== A0A287KCB3, Malic enzyme, Hordeum vulgare ==

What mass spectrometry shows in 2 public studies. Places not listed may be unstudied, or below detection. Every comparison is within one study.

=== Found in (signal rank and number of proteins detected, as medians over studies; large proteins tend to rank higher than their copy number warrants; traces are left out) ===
* root; rank 780 of 1900 (1 study)
* root tip; rank 1400 of 3900 (1 study)

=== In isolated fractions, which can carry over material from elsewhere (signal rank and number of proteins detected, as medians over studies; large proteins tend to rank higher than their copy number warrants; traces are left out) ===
* root tip, chromosome-depleted fraction; rank 1100 of 4200 (1 study)

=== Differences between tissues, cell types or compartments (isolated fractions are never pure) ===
* shoot vs root, untreated — Hordeum vulgare — 1.8x lower (n=3)